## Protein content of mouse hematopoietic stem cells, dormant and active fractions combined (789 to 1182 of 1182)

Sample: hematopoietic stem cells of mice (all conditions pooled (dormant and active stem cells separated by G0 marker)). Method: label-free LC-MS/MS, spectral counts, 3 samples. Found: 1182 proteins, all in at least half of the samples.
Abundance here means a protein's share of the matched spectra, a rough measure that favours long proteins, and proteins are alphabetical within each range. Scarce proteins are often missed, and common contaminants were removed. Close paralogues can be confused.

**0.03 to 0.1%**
gene,name
Abce1,ATP-binding cassette sub-family E member 1
Atxn2l,Ataxin-2-like protein
C1qbp,"Complement component 1 Q subcomponent-binding protein, mitochondrial"
Clint1,Clathrin interactor 1
Ddx23,Probable ATP-dependent RNA helicase DDX23
Eif4g1,Eukaryotic translation initiation factor 4 gamma 1
Erg,Transcriptional regulator ERG
Glrx3,Glutaredoxin-3
Ivd,"Isovaleryl-CoA dehydrogenase, mitochondrial"
Mat2b,Methionine adenosyltransferase 2 subunit beta
Mta2,Metastasis-associated protein MTA2
Nap1l1,Nucleosome assembly protein 1-like 1
Pcnp,PEST proteolytic signal-containing nuclear protein
Pgrmc1,Membrane-associated progesterone receptor component 1
Ppat,Amidophosphoribosyltransferase
Ppp2ca,Serine/threonine-protein phosphatase 2A catalytic subunit alpha isoform
Rad23b,UV excision repair protein RAD23 homolog B
Rbm15,RNA-binding protein 15
Wars1,"Tryptophan--tRNA ligase, cytoplasmic"

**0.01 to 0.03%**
symbol,name
Aars1,"Alanine--tRNA ligase, cytoplasmic"
Acad9,"Complex I assembly factor ACAD9, mitochondrial"
Acads,"Short-chain specific acyl-CoA dehydrogenase, mitochondrial"
Acadvl,"Very long-chain specific acyl-CoA dehydrogenase, mitochondrial"
Acat2,"Acetyl-CoA acetyltransferase, cytosolic"
Acly,ATP-citrate synthase
Aco1,Cytoplasmic aconitate hydratase
Acot7,Cytosolic acyl coenzyme A thioester hydrolase
Acyp1,Acylphosphatase-1
Ada,Adenosine deaminase
Adk,Adenosine kinase
Adrm1,Proteasomal ubiquitin receptor ADRM1
Ahsa1,Activator of 90 kDa heat shock protein ATPase homolog 1
Aimp1,Aminoacyl tRNA synthase complex-interacting multifunctional protein 1
Aimp2,Aminoacyl tRNA synthase complex-interacting multifunctional protein 2
Aip,AH receptor-interacting protein
Aldh16a1,Aldehyde dehydrogenase family 16 member A1
Aldh6a1,"Methylmalonate-semialdehyde/malonate-semialdehyde dehydrogenase [acylating], mitochondrial"
Aldoc,Fructose-bisphosphate aldolase C
Alox5ap,Arachidonate 5-lipoxygenase-activating protein
Ampd2,AMP deaminase 2
Anp32e,Acidic leucine-rich nuclear phosphoprotein 32 family member E
Ap1g1,AP-1 complex subunit gamma-1
Ap2a1,AP-2 complex subunit alpha-1
Apbb1ip,Amyloid beta A4 precursor protein-binding family B member 1-interacting protein
Apeh,Acylamino-acid-releasing enzyme
Arfgap2,ADP-ribosylation factor GTPase-activating protein 2
Arhgap25,Rho GTPase-activating protein 25
Arhgef1,Rho guanine nucleotide exchange factor 1
Arhgef6,Rho guanine nucleotide exchange factor 6
Arl3,ADP-ribosylation factor-like protein 3
Armc10,Armadillo repeat-containing protein 10
Asl,Argininosuccinate lyase
Asph,Aspartyl/asparaginyl beta-hydroxylase
Atl3,Atlastin-3
Atp2b4,Plasma membrane calcium-transporting ATPase 4
Atp5mj,"ATP synthase F(0) complex subunit j, mitochondrial"
Atp6v1g1,V-type proton ATPase subunit G 1
Atrx,Transcriptional regulator ATRX
Atxn10,Ataxin-10
Bax,Apoptosis regulator BAX
Bcas2,Pre-mRNA-splicing factor SPF27
Blmh,Bleomycin hydrolase
Blvrb,Flavin reductase (NADPH)
Bola2,BolA-like protein 2
Btf3,Transcription factor BTF3
Bzw1,eIF5-mimic protein 2
Cacybp,Calcyclin-binding protein
Capn1,Calpain-1 catalytic subunit
Casp3,Caspase-3
Casp8,Caspase-8
Cbx5,Chromobox protein homolog 5
Ccar1,Cell division cycle and apoptosis regulator protein 1
Cdk1,Cyclin-dependent kinase 1
Cdk6,Cyclin-dependent kinase 6
Cdv3,Protein CDV3
Cenpv,Centromere protein V
Chchd3,MICOS complex subunit Mic19
Chmp4b,Charged multivesicular body protein 4b
Chordc1,Cysteine and histidine-rich domain-containing protein 1
Chtop,Chromatin target of PRMT1 protein
Cirbp,Cold-inducible RNA-binding protein
Clta,Clathrin light chain A
Clybl,"Citramalyl-CoA lyase, mitochondrial"
Cmas,N-acylneuraminate cytidylyltransferase
Cnpy2,Protein canopy homolog 2
Coa3,"Cytochrome c oxidase assembly factor 3 homolog, mitochondrial"
Copb2,Coatomer subunit beta'
Cops3,COP9 signalosome complex subunit 3
Cops8,COP9 signalosome complex subunit 8
Cox6b1,Cytochrome c oxidase subunit 6B1
Cpsf6,Cleavage and polyadenylation specificity factor subunit 6
Creb1,Cyclic AMP-responsive element-binding protein 1
Csde1,Cold shock domain-containing protein E1
Cstf2,Cleavage stimulation factor subunit 2
Ctps1,CTP synthase 1
Ctsz,Cathepsin Z
Cwc15,Spliceosome-associated protein CWC15 homolog
Cyc1,"Cytochrome c1, heme protein, mitochondrial"
Czib,CXXC motif containing zinc binding protein
Dach1,Dachshund homolog 1
Dapp1,Dual adapter for phosphotyrosine and 3-phosphotyrosine and 3-phosphoinositide
Dbi,Acyl-CoA-binding protein
Dctn1,Dynactin subunit 1
Dcun1d1,DCN1-like protein 1
Ddb1,DNA damage-binding protein 1
Ddt,D-dopachrome decarboxylase
Ddx46,Probable ATP-dependent RNA helicase DDX46
Denr,Density-regulated protein
Dhfr,Dihydrofolate reductase
Diablo,Diablo IAP-binding mitochondrial protein
Dlst,"Dihydrolipoyllysine-residue succinyltransferase component of 2-oxoglutarate dehydrogenase complex, mitochondrial"
Dnajb6,DnaJ homolog subfamily B member 6
Dnajc8,DnaJ homolog subfamily C member 8
Dpf2,Zinc finger protein ubi-d4
Dpp3,Dipeptidyl peptidase 3
Dstn,Destrin
Dynlrb1,Dynein light chain roadblock-type 1
Edf1,Endothelial differentiation-related factor 1
Eefsec,Selenocysteine-specific elongation factor
Ehd4,EH domain-containing protein 4
Eif1ax,"Eukaryotic translation initiation factor 1A, X-chromosomal"
Eif2s1,Eukaryotic translation initiation factor 2 subunit 1
Eif2s2,Eukaryotic translation initiation factor 2 subunit 2
Eif5,Eukaryotic translation initiation factor 5
Elob,Elongin-B
Eloc,Elongin-C
Emc2,ER membrane protein complex subunit 2
Emg1,Ribosomal RNA small subunit methyltransferase NEP1
Eml4,Echinoderm microtubule-associated protein-like 4
Erlin2,Erlin-2
Erp29,Endoplasmic reticulum resident protein 29
Erp44,Endoplasmic reticulum resident protein 44
Etv6,Transcription factor ETV6
Farsa,Phenylalanine--tRNA ligase alpha subunit
Fdxr,"NADPH:adrenodoxin oxidoreductase, mitochondrial"
Fh,"Fumarate hydratase, mitochondrial"
Fip1l1,Pre-mRNA 3'-end-processing factor FIP1
Fkbp5,Peptidyl-prolyl cis-trans isomerase FKBP5
Flii,Protein flightless-1 homolog
Fmr1,Fragile X messenger ribonucleoprotein 1
Frg1,Protein FRG1
Gars1,Glycine--tRNA ligase
Gbp7,Guanylate-binding protein 7
Git2,ARF GTPase-activating protein GIT2
Gnai3,Guanine nucleotide-binding protein G(i) subunit alpha-3
Gnb2,Guanine nucleotide-binding protein G(I)/G(S)/G(T) subunit beta-2
Got1,"Aspartate aminotransferase, cytoplasmic"
Gsr,"Glutathione reductase, mitochondrial"
Gvin1,Interferon-induced very large GTPase 1
H2bu2,H2B.U histone 2
Hars1,"Histidine--tRNA ligase, cytoplasmic"
Hat1,Histone acetyltransferase type B catalytic subunit
Hbbt1,Beta-globin
Hdlbp,Vigilin
Hint1,Adenosine 5'-monophosphoramidase HINT1
Hmox2,Heme oxygenase 2
Hnrnpa3,Heterogeneous nuclear ribonucleoprotein A3
Hnrnpdl,Heterogeneous nuclear ribonucleoprotein D-like
Hpf1,Histone PARylation factor 1
Hprt1,Hypoxanthine-guanine phosphoribosyltransferase
Hsd17b8,(3R)-3-hydroxyacyl-CoA dehydrogenase
Hsph1,Heat shock protein 105 kDa
Htatsf1,17S U2 SnRNP complex component HTATSF1
Huwe1,E3 ubiquitin-protein ligase HUWE1
Iars1,"Isoleucine--tRNA ligase, cytoplasmic"
Ide,Insulin-degrading enzyme
Ilf2,Interleukin enhancer-binding factor 2
Ilk,Scaffold protein ILK
Impa2,Inositol monophosphatase 2
Inpp5d,"Phosphatidylinositol 3,4,5-trisphosphate 5-phosphatase 1"
Ipo5,Importin-5
Ist1,IST1 homolog
Isyna1,Inositol-3-phosphate synthase 1
Itgb2,Integrin beta-2
Kpna4,Importin subunit alpha-3
Larp1,La-related protein 1
Lgals9,Galectin-9
Lmna,Prelamin-A/C
Lonp1,"Lon protease homolog, mitochondrial"
Lrpprc,"Leucine-rich PPR motif-containing protein, mitochondrial"
Lrrc47,Leucine-rich repeat-containing protein 47
Luc7l3,Luc7-like protein 3
Lypla2,Acyl-protein thioesterase 2
Lyz2,Lysozyme C-2
M6pr,Cation-dependent mannose-6-phosphate receptor
Magoh,Protein mago nashi homolog
Map2k1,Dual specificity mitogen-activated protein kinase kinase 1
Map4,Microtubule-associated protein 4
Mapk14,Mitogen-activated protein kinase 14
Marcks,Myristoylated alanine-rich C-kinase substrate
Mecr,"Enoyl-[acyl-carrier-protein] reductase, mitochondrial"
Methig1,Methyltransferase hypoxia inducible domain containing 1
Mfap1a,Microfibrillar-associated protein 1A
Mndal,Myeloid cell nuclear differentiation antigen-like protein
Mpo,Myeloperoxidase
Msi2,RNA-binding protein Musashi homolog 2
Mtch1,Mitochondrial carrier homolog 1
Mtco2,Cytochrome c oxidase subunit 2
Mthfsl,5-formyltetrahydrofolate cyclo-ligase
Mtrex,Exosome RNA helicase MTR4
Myg1,MYG1 exonuclease
Nadk2,"NAD kinase 2, mitochondrial"
Nae1,NEDD8-activating enzyme E1 regulatory subunit
Nans,N-acetylneuraminate-9-phosphate synthase
Nap1l4,Nucleosome assembly protein 1-like 4
Napa,Alpha-soluble NSF attachment protein
Nars1,"Asparagine--tRNA ligase, cytoplasmic"
Nasp,Nuclear autoantigenic sperm protein
Nccrp1,F-box only protein 50
Nceh1,Neutral cholesterol ester hydrolase 1
Ndufa10,"NADH dehydrogenase [ubiquinone] 1 alpha subcomplex subunit 10, mitochondrial"
Ndufa13,NADH dehydrogenase [ubiquinone] 1 alpha subcomplex subunit 13
Ndufa2,NADH dehydrogenase [ubiquinone] 1 alpha subcomplex subunit 2
Ndufb4,NADH dehydrogenase [ubiquinone] 1 beta subcomplex subunit 4
Ndufb8,"NADH dehydrogenase [ubiquinone] 1 beta subcomplex subunit 8, mitochondrial"
Ndufs3,"NADH dehydrogenase [ubiquinone] iron-sulfur protein 3, mitochondrial"
Ndufs4,"NADH dehydrogenase [ubiquinone] iron-sulfur protein 4, mitochondrial"
Ndufs8,"NADH dehydrogenase [ubiquinone] iron-sulfur protein 8, mitochondrial"
Ndufv1,"NADH dehydrogenase [ubiquinone] flavoprotein 1, mitochondrial"
Neb,Nebulin
Nhp2,H/ACA ribonucleoprotein complex subunit 2
Nipsnap2,Protein NipSnap homolog 2
Nit2,Omega-amidase NIT2
Nme1,Nucleoside diphosphate kinase A
Nmt1,Glycylpeptide N-tetradecanoyltransferase 1
Nop2,28S rRNA (cytosine-C(5))-methyltransferase
Npepl1,Probable aminopeptidase NPEPL1
Npl,N-acetylneuraminate lyase
Npm3,Nucleoplasmin-3
Nqo2,Ribosyldihydronicotinamide dehydrogenase [quinone]
Nsf,Vesicle-fusing ATPase
Nsun2,RNA cytosine C(5)-methyltransferase NSUN2
Nt5c3b,7-methylguanosine phosphate-specific 5'-nucleotidase
Nudcd2,NudC domain-containing protein 2
Nudt21,Cleavage and polyadenylation specificity factor subunit 5
Nudt3,Diphosphoinositol polyphosphate phosphohydrolase 1
Nudt5,ADP-sugar pyrophosphatase
Nup205,MKIAA0225 protein
Nup35,Nucleoporin NUP35
Nup93,Nuclear pore complex protein Nup93
Nxf1,Nuclear RNA export factor 1
Oxct1,"Succinyl-CoA:3-ketoacid coenzyme A transferase 1, mitochondrial"
Pacsin2,Protein kinase C and casein kinase substrate in neurons protein 2
Padi4,Protein-arginine deiminase type-4
Pccb,"Propionyl-CoA carboxylase beta chain, mitochondrial"
Pcmt1,Protein-L-isoaspartate(D-aspartate) O-methyltransferase
Pcyt1a,Choline-phosphate cytidylyltransferase A
Pdcd5,Programmed cell death protein 5
Pdcd6ip,Programmed cell death 6-interacting protein
Pds5a,Sister chromatid cohesion protein PDS5 homolog A
Pfdn1,Prefoldin subunit 1
Pfkl,"ATP-dependent 6-phosphofructokinase, liver type"
Phf6,PHD finger protein 6
Pitpna,Phosphatidylinositol transfer protein alpha isoform
Pkn1,Serine/threonine-protein kinase N1
Pla2g4a,Cytosolic phospholipase A2
Plaa,Phospholipase A-2-activating protein
Plekho2,Pleckstrin homology domain-containing family O member 2
Pnn,Pinin
Polr2c,DNA-directed RNA polymerase II subunit RPB3
Polr2e,"DNA-directed RNA polymerases I, II, and III subunit RPABC1"
Ppid,Peptidyl-prolyl cis-trans isomerase D
Ppif,"Peptidyl-prolyl cis-trans isomerase F, mitochondrial"
Ppp1cc,Serine/threonine-protein phosphatase PP1-gamma catalytic subunit
Ppp4c,Serine/threonine-protein phosphatase 4 catalytic subunit
Ppp5c,Serine/threonine-protein phosphatase 5
Ppp6r1,Serine/threonine-protein phosphatase 6 regulatory subunit 1
Prdx4,Peroxiredoxin-4
Prg2,Bone marrow proteoglycan
Prpf31,U4/U6 small nuclear ribonucleoprotein Prp31
Prpf6,Pre-mRNA-processing factor 6
Prpsap2,Phosphoribosyl pyrophosphate synthase-associated protein 2
Psma2,Proteasome subunit alpha type-2
Psma4,Proteasome subunit alpha type-4
Psma5,Proteasome subunit alpha type-5
Psmc3,26S proteasome regulatory subunit 6A
Psmc4,26S proteasome regulatory subunit 6B
Psmc5,26S proteasome regulatory subunit 8
Psmc6,26S proteasome regulatory subunit 10B
Psmd12,26S proteasome non-ATPase regulatory subunit 12
Psmd13,26S proteasome non-ATPase regulatory subunit 13
Psmd7,26S proteasome non-ATPase regulatory subunit 7
Psmd9,26S proteasome non-ATPase regulatory subunit 9
Psme3ip1,PSME3-interacting protein
Psmg1,Proteasome assembly chaperone 1
Ptms,Parathymosin
Ptprc,Receptor-type tyrosine-protein phosphatase C
Pycr3,Pyrroline-5-carboxylate reductase 3
Pym1,Partner of Y14 and mago
Q3UWH9,Peptidyl-prolyl cis-trans isomerase
Q6PIU9,Uncharacterized protein FLJ45252 homolog
Qars1,Glutamine--tRNA ligase
Rab10,Ras-related protein Rab-10
Rab14,Ras-related protein Rab-14
Rab18,Ras-related protein Rab-18
Rab8b,Ras-related protein Rab-8B
Rad21,Double-strand-break repair protein rad21 homolog
Rangap1,Ran GTPase-activating protein 1
Raver1,Ribonucleoprotein PTB-binding 1
Rbm22,Pre-mRNA-splicing factor RBM22
Rcn2,Reticulocalbin-2
Rfc2,Replication factor C subunit 2
Rftn1,Raftlin
Rhog,Rho-related GTP-binding protein RhoG
Ripk3,Receptor-interacting serine/threonine-protein kinase 3
Rnaseh2b,Ribonuclease H2 subunit B
Rnmt,mRNA cap guanine-N(7) methyltransferase
Rps15,Small ribosomal subunit protein uS19
Rps6ka1,Ribosomal protein S6 kinase alpha-1
S100a13,Protein S100-A13
Safb2,Scaffold attachment factor B2
Samhd1,Deoxynucleoside triphosphate triphosphohydrolase SAMHD1
Sap18,Histone deacetylase complex subunit SAP18
Sars1,"Serine--tRNA ligase, cytoplasmic"
Sart1,U4/U6.U5 tri-snRNP-associated protein 1
Sash3,SAM and SH3 domain-containing protein 3
Sec61a1,Protein transport protein Sec61 subunit alpha isoform 1
Sec61b,Protein transport protein Sec61 subunit beta
Serpinb6,Serpin B6
Slc25a1,"Tricarboxylate transport protein, mitochondrial"
Slc3a2,Amino acid transporter heavy chain SLC3A2
Slk,STE20-like serine/threonine-protein kinase
Sltm,SAFB-like transcription modulator
Smap,Small acidic protein
Smarcb1,SWI/SNF-related matrix-associated actin-dependent regulator of chromatin subfamily B member 1
Smarcc2,SWI/SNF complex subunit SMARCC2
Smc4,Structural maintenance of chromosomes protein 4
Smchd1,Structural maintenance of chromosomes flexible hinge domain-containing protein 1
Snap23,Synaptosomal-associated protein 23
Snrnp40,U5 small nuclear ribonucleoprotein 40 kDa protein
Snrpa1,U2 small nuclear ribonucleoprotein A'
Snrpc,U1 small nuclear ribonucleoprotein C
Snrpg,Small nuclear ribonucleoprotein G
Snx2,Sorting nexin-2
Snx3,Sorting nexin-3
Son,Protein SON
Spcs2,Signal peptidase complex subunit 2
Srp72,Signal recognition particle subunit SRP72
Srpk1,SRSF protein kinase 1
Srprb,Signal recognition particle receptor subunit beta
Srrm1,Serine/arginine repetitive matrix protein 1
Srsf10,Serine/arginine-rich splicing factor 10
Srsf9,Serine/arginine-rich splicing factor 9
Ssbp1,"Single-stranded DNA-binding protein, mitochondrial"
Ssr4,Translocon-associated protein subunit delta
Ssu72,RNA polymerase II subunit A C-terminal domain phosphatase SSU72
Stoml2,"Stomatin-like protein 2, mitochondrial"
Strap,Serine-threonine kinase receptor-associated protein
Stt3b,Dolichyl-diphosphooligosaccharide--protein glycosyltransferase subunit STT3B
Stx7,Syntaxin-7
Sucla2,"Succinate--CoA ligase [ADP-forming] subunit beta, mitochondrial"
Sumo1,Small ubiquitin-related modifier 1
Supt5h,Transcription elongation factor SPT5
Taf15,"TAF15 RNA polymerase II, TATA box binding protein (TBP)-associated factor"
Tap1,Antigen peptide transporter 1
Tap2,Antigen peptide transporter 2
Tapbp,Tapasin
Tars1,"Threonine--tRNA ligase 1, cytoplasmic"
Tbca,Tubulin-specific chaperone A
Tes,Testin
Tfam,"Transcription factor A, mitochondrial"
Tfg,TFG protein
Tma7,Translation machinery-associated protein 7
Tmed10,Transmembrane emp24 domain-containing protein 10
Tmod3,Tropomodulin-3
Tmsb15l,Thymosin beta 15b like
Top1,DNA topoisomerase 1
Tp53bp1,TP53-binding protein 1
Trmt112,Multifunctional methyltransferase subunit TRM112-like protein
Trmt5,tRNA (guanine(37)-N(1))-methyltransferase
Tut1,Speckle targeted PIP5K1A-regulated poly(A) polymerase
U2af1,Splicing factor U2AF 35 kDa subunit
U2surp,U2 snRNP-associated SURP motif-containing protein
Uba52,Ubiquitin-ribosomal protein eL40 fusion protein
Uba7,Ubiquitin-like modifier-activating enzyme 7
Ube2k,Ubiquitin-conjugating enzyme E2 K
Ube2m,NEDD8-conjugating enzyme Ubc12
Uchl5,Ubiquitin carboxyl-terminal hydrolase isozyme L5
Uggt1,UDP-glucose:glycoprotein glucosyltransferase 1
Usp4,Ubiquitin carboxyl-terminal hydrolase 4
Usp7,Ubiquitin carboxyl-terminal hydrolase 7
Vamp5,Vesicle-associated membrane protein 5
Vapa,Vesicle-associated membrane protein-associated protein A
Vav1,Proto-oncogene vav
Vps26b,Vacuolar protein sorting-associated protein 26B
Vps4b,Vacuolar protein sorting-associated protein 4B
Was,Actin nucleation-promoting factor WAS
Xrcc5,X-ray repair cross-complementing protein 5
Ybx3,Y-box-binding protein 3
Zc3h15,Zinc finger CCCH domain-containing protein 15
Zc3h18,Zinc finger CCCH domain-containing protein 18
Zc3hav1,Zinc finger CCCH-type antiviral protein 1
Zfr,Zinc finger RNA-binding protein
Znf512,Zinc finger protein 512